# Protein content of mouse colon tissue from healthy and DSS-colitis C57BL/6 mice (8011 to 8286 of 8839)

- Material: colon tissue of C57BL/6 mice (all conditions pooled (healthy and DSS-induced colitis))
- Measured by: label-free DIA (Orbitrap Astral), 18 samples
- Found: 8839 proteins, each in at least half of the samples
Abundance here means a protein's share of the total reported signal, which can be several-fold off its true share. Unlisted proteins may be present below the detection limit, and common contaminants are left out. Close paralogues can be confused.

8011. Phlpp1: 4.3 ppm
8012. Pheta1: 4.3 ppm
8013. Xpa: 4.3 ppm, detected in 17 of 18
8014. Sap30l: 4.3 ppm, detected in 14 of 18
8015. Pde7a: 4.3 ppm, detected in 16 of 18
8016. Slc29a3: 4.3 ppm
8017. Chrm2: 4.3 ppm
8018. Haus4: 4.3 ppm
8019. Tmem94: 4.3 ppm, detected in 17 of 18
8020. Rusc1: 4.3 ppm
8021. Acsl6: 4.3 ppm
8022. Bltp1: 4.3 ppm
8023. Gpat4: 4.3 ppm
8024. Slc35d2: 4.3 ppm, detected in 17 of 18
8025. Rhoq: 4.3 ppm, detected in 16 of 18
8026. Ankrd39: 4.3 ppm, detected in 15 of 18
8027. Il2rg: 4.3 ppm, detected in 13 of 18
8028. Syn3: 4.3 ppm, detected in 16 of 18
8029. Atf2: 4.2 ppm
8030. Gmcl1: 4.2 ppm, detected in 13 of 18
8031. Smoc2: 4.2 ppm
8032. Arhgef10: 4.2 ppm
8033. Abca8b: 4.2 ppm
8034. Adprm: 4.2 ppm, detected in 15 of 18
8035. Nbea: 4.2 ppm
8036. Slc41a1: 4.2 ppm, detected in 17 of 18
8037. Traf3ip2: 4.2 ppm
8038. Abhd17c: 4.2 ppm, detected in 15 of 18
8039. Fbxw8: 4.2 ppm
8040. Nedd1: 4.2 ppm
8041. Hacl1: 4.2 ppm
8042. Gpatch1: 4.2 ppm
8043. Mettl15: 4.2 ppm
8044. Traf3: 4.2 ppm, detected in 17 of 18
8045. Map4k1: 4.2 ppm
8046. Sync: 4.2 ppm, detected in 14 of 18
8047. Cyp7b1: 4.2 ppm, detected in 17 of 18
8048. Dennd5a: 4.2 ppm
8049. Ncoa3: 4.2 ppm
8050. Ccdc126: 4.2 ppm
8051. Junb: 4.2 ppm, detected in 15 of 18
8052. Ccnd3: 4.2 ppm
8053. Mbtps2: 4.2 ppm, detected in 15 of 18
8054. Tbc1d25: 4.2 ppm
8055. Timeless: 4.1 ppm, detected in 17 of 18
8056. Cdyl: 4.1 ppm, detected in 17 of 18
8057. Atg10: 4.1 ppm, detected in 16 of 18
8058. Cnksr3: 4.1 ppm
8059. Pcsk9: 4.1 ppm, detected in 16 of 18
8060. Usp9y: 4.1 ppm, detected in 14 of 18
8061. Ift140: 4.1 ppm
8062. N4bp2l2: 4.1 ppm, detected in 17 of 18
8063. Cdk5rap2: 4.1 ppm
8064. Cd1d1: 4.1 ppm
8065. Kifap3: 4.1 ppm
8066. Map2k5: 4.1 ppm, detected in 17 of 18
8067. Emilin2: 4.1 ppm, detected in 16 of 18
8068. Pnliprp2: 4.1 ppm, detected in 10 of 18
8069. Apba1: 4.1 ppm, detected in 16 of 18
8070. Capn15: 4.1 ppm
8071. Pvalb: 4.1 ppm, detected in 13 of 18
8072. Nsd1: 4.1 ppm
8073. Prelid3b: 4.1 ppm, detected in 16 of 18
8074. Mast4: 4.1 ppm
8075. Dync2h1: 4.1 ppm
8076. Eif1b: 4.1 ppm
8077. Acap1: 4.1 ppm
8078. Alas1: 4.1 ppm
8079. Nus1: 4.1 ppm
8080. Tusc1: 4.1 ppm, detected in 16 of 18
8081. Tyw3: 4.1 ppm, detected in 16 of 18
8082. Hpcal4: 4.1 ppm, detected in 17 of 18
8083. Mapda: 4.1 ppm
8084. Pinx1: 4.1 ppm
8085. Arhgef3: 4.1 ppm, detected in 15 of 18
8086. Tysnd1: 4.1 ppm
8087. Exph5: 4.1 ppm
8088. Itgb7: 4.1 ppm
8089. Bud13: 4 ppm
8090. Traip: 4 ppm
8091. Ccdc68: 4 ppm, detected in 17 of 18
8092. Med22: 4 ppm
8093. Dcp1b: 4 ppm
8094. Sv2b: 4 ppm, detected in 16 of 18
8095. Supt7l: 4 ppm
8096. Mmrn2: 4 ppm
8097. Prrc2b: 4 ppm
8098. Elf2: 4 ppm
8099. Uri1: 4 ppm
8100. Sipa1l2: 4 ppm, detected in 16 of 18
8101. Irs2: 4 ppm
8102. Rbm45: 4 ppm
8103. Xpc: 4 ppm
8104. TCAIM: 4 ppm
8105. Cdca2: 4 ppm, detected in 17 of 18
8106. Diras2: 4 ppm, detected in 12 of 18
8107. Kif2c: 4 ppm
8108. Mvb12b: 4 ppm, detected in 17 of 18
8109. Grk3: 4 ppm, detected in 17 of 18
8110. Elac1: 4 ppm, detected in 15 of 18
8111. Tsc1: 4 ppm
8112. Btbd9: 4 ppm
8113. Btbd1: 4 ppm
8114. Ano7: 4 ppm, detected in 16 of 18
8115. Slc35f5: 4 ppm, detected in 15 of 18
8116. Dcbld2: 4 ppm
8117. Itpr2: 4 ppm
8118. Cyp2e1: 4 ppm, detected in 16 of 18
8119. Wdr59: 4 ppm
8120. Tcaf1: 3.9 ppm
8121. Dph6: 3.9 ppm, detected in 17 of 18
8122. Stk11: 3.9 ppm
8123. Syt7: 3.9 ppm
8124. Lrrc32: 3.9 ppm, detected in 16 of 18
8125. Sidt1: 3.9 ppm, detected in 17 of 18
8126. Olfm1: 3.9 ppm, detected in 14 of 18
8127. Nrcam: 3.9 ppm, detected in 17 of 18
8128. Mfsd9: 3.9 ppm
8129. Sh3bp5l: 3.9 ppm, detected in 17 of 18
8130. Tsen2: 3.9 ppm
8131. Ror1: 3.9 ppm
8132. Gp2: 3.9 ppm, detected in 14 of 18
8133. Nab1: 3.9 ppm
8134. Ahr: 3.9 ppm, detected in 16 of 18
8135. Ifi203: 3.9 ppm, detected in 14 of 18
8136. Krit1: 3.9 ppm
8137. Mblac2: 3.9 ppm, detected in 16 of 18
8138. Klc3: 3.9 ppm, detected in 17 of 18
8139. Ttc17: 3.9 ppm
8140. Wdr89: 3.9 ppm
8141. Phlda3: 3.9 ppm, detected in 17 of 18
8142. Ect2: 3.9 ppm, detected in 17 of 18
8143. Unc13b: 3.9 ppm, detected in 17 of 18
8144. Pja1: 3.9 ppm, detected in 15 of 18
8145. Pole4: 3.9 ppm
8146. Trim11: 3.9 ppm, detected in 17 of 18
8147. Rnf11: 3.9 ppm, detected in 15 of 18
8148. Cep43: 3.9 ppm
8149. Sin3b: 3.9 ppm
8150. Map3k11: 3.9 ppm, detected in 17 of 18
8151. Tnfaip8l3: 3.9 ppm, detected in 15 of 18
8152. Tpst1: 3.9 ppm, detected in 16 of 18
8153. Shcbp1: 3.9 ppm, detected in 17 of 18
8154. Cradd: 3.9 ppm
8155. Rad9a: 3.9 ppm, detected in 17 of 18
8156. Gid4: 3.9 ppm
8157. Thnsl1: 3.9 ppm
8158. Cks1b: 3.9 ppm, detected in 15 of 18
8159. Slc7a6: 3.8 ppm
8160. Abcd2: 3.8 ppm, detected in 14 of 18
8161. Dgkg: 3.8 ppm, detected in 15 of 18
8162. Sema4c: 3.8 ppm, detected in 17 of 18
8163. Pus7l: 3.8 ppm
8164. Kbtbd4: 3.8 ppm, detected in 17 of 18
8165. Casq2: 3.8 ppm, detected in 13 of 18
8166. Cep20: 3.8 ppm, detected in 16 of 18
8167. Plekho1: 3.8 ppm
8168. Blzf1: 3.8 ppm
8169. Myo10: 3.8 ppm
8170. Fam120b: 3.8 ppm
8171. Extl3: 3.8 ppm
8172. Lrp10: 3.8 ppm
8173. Peds1: 3.8 ppm, detected in 15 of 18
8174. Plekhg5: 3.8 ppm
8175. Acd: 3.8 ppm
8176. Mgmt: 3.8 ppm, detected in 15 of 18
8177. Ccn1: 3.8 ppm
8178. Psen2: 3.8 ppm
8179. Klhl25: 3.8 ppm
8180. Ccdc88b: 3.8 ppm
8181. Hmmr: 3.7 ppm, detected in 17 of 18
8182. Atp8a2: 3.7 ppm, detected in 15 of 18
8183. Inpp4b: 3.7 ppm
8184. Xiap: 3.7 ppm
8185. Slc30a4: 3.7 ppm
8186. Filip1: 3.7 ppm
8187. Gypc: 3.7 ppm, detected in 14 of 18
8188. Cry1: 3.7 ppm
8189. Ptpn18: 3.7 ppm
8190. Ttf1: 3.7 ppm
8191. Sema3c: 3.7 ppm
8192. Rbl2: 3.7 ppm
8193. Rbmx2: 3.7 ppm
8194. Tmtc4: 3.7 ppm
8195. Tent2: 3.7 ppm, detected in 16 of 18
8196. Ly6h: 3.7 ppm
8197. Fam118a: 3.7 ppm, detected in 17 of 18
8198. Fam193a: 3.7 ppm
8199. Orc5: 3.7 ppm
8200. Moxd1: 3.7 ppm
8201. Togaram1: 3.7 ppm, detected in 15 of 18
8202. Coprs: 3.7 ppm, detected in 17 of 18
8203. Lig4: 3.7 ppm, detected in 15 of 18
8204. Grk5: 3.7 ppm, detected in 17 of 18
8205. Terf1: 3.7 ppm, detected in 11 of 18
8206. Phospho2: 3.7 ppm, detected in 17 of 18
8207. Igfbp2: 3.7 ppm
8208. Zcchc2: 3.7 ppm
8209. B4galt5: 3.7 ppm, detected in 17 of 18
8210. Xylt2: 3.7 ppm
8211. Dcun1d2: 3.7 ppm
8212. Hmces: 3.7 ppm, detected in 17 of 18
8213. Gas2l1: 3.7 ppm
8214. Gem: 3.7 ppm, detected in 16 of 18
8215. Habp4: 3.7 ppm
8216. Pot1: 3.7 ppm, detected in 16 of 18
8217. Peak1: 3.7 ppm
8218. Tmem231: 3.7 ppm
8219. Ifi44: 3.7 ppm, detected in 15 of 18
8220. Tti2: 3.7 ppm, detected in 16 of 18
8221. Pik3r2: 3.6 ppm
8222. Mapk7: 3.6 ppm
8223. Dtx2: 3.6 ppm
8224. Cd5l: 3.6 ppm
8225. Lipg: 3.6 ppm, detected in 17 of 18
8226. Nbr1: 3.6 ppm
8227. Calcoco1: 3.6 ppm
8228. Wdr62: 3.6 ppm, detected in 16 of 18
8229. Cntrob: 3.6 ppm, detected in 15 of 18
8230. Nacad: 3.6 ppm
8231. Spinkl: 3.6 ppm, detected in 13 of 18
8232. Tonsl: 3.6 ppm, detected in 15 of 18
8233. Gpsm2: 3.6 ppm, detected in 13 of 18
8234. Lsm10: 3.6 ppm, detected in 16 of 18
8235. Nek1: 3.6 ppm
8236. Polr3e: 3.6 ppm
8237. Foxo3: 3.6 ppm, detected in 17 of 18
8238. Ift88: 3.6 ppm, detected in 13 of 18
8239. P2ry1: 3.6 ppm, detected in 17 of 18
8240. Cd40: 3.6 ppm
8241. Itga11: 3.6 ppm, detected in 17 of 18
8242. Ttf2: 3.6 ppm
8243. Kcne3: 3.6 ppm, detected in 17 of 18
8244. Cgrrf1: 3.6 ppm
8245. Wdr35: 3.6 ppm, detected in 16 of 18
8246. Arap3: 3.6 ppm, detected in 17 of 18
8247. Calca: 3.6 ppm
8248. Zkscan3: 3.6 ppm, detected in 17 of 18
8249. Setx: 3.6 ppm
8250. Mocos: 3.6 ppm
8251. Wdr53: 3.6 ppm, detected in 12 of 18
8252. Elavl4: 3.6 ppm, detected in 16 of 18
8253. Q8VCE4 Uncharacterized protein C9orf40 homolog: 3.6 ppm
8254. Phka2: 3.6 ppm, detected in 15 of 18
8255. Yaf2: 3.6 ppm
8256. Adgrf5: 3.6 ppm, detected in 17 of 18
8257. Tnfsf10: 3.6 ppm, detected in 10 of 18
8258. Tti1: 3.6 ppm, detected in 17 of 18
8259. Kctd3: 3.6 ppm, detected in 15 of 18
8260. Znf385a: 3.5 ppm, detected in 16 of 18
8261. Fiz1: 3.5 ppm
8262. Jmjd1c: 3.5 ppm
8263. Igsf9b: 3.5 ppm, detected in 17 of 18
8264. Snx20: 3.5 ppm, detected in 17 of 18
8265. Pole2: 3.5 ppm, detected in 10 of 18
8266. Kdm6a: 3.5 ppm
8267. Tnfrsf10b: 3.5 ppm, detected in 16 of 18
8268. Tmem82: 3.5 ppm, detected in 13 of 18
8269. Dhx34: 3.5 ppm
8270. Glcci1: 3.5 ppm, detected in 17 of 18
8271. Arid3a: 3.5 ppm
8272. Chn1: 3.5 ppm, detected in 11 of 18
8273. Slc18a2: 3.5 ppm
8274. Prxl2c: 3.5 ppm, detected in 16 of 18
8275. Emb: 3.5 ppm
8276. Rdh12: 3.5 ppm
8277. Dlg2: 3.5 ppm, detected in 17 of 18
8278. Naaladl1: 3.5 ppm, detected in 12 of 18
8279. Madcam1: 3.5 ppm, detected in 15 of 18
8280. Klhl11: 3.5 ppm
8281. Rtkn: 3.5 ppm
8282. Pld2: 3.5 ppm, detected in 17 of 18
8283. Rgs14: 3.5 ppm, detected in 15 of 18
8284. Ahdc1: 3.5 ppm
8285. P01787 Ig heavy chain V regions TEPC 15/S107/HPCM1/HPCM2/HPCM3: 3.5 ppm, detected in 12 of 18
8286. Osmr: 3.5 ppm, detected in 17 of 18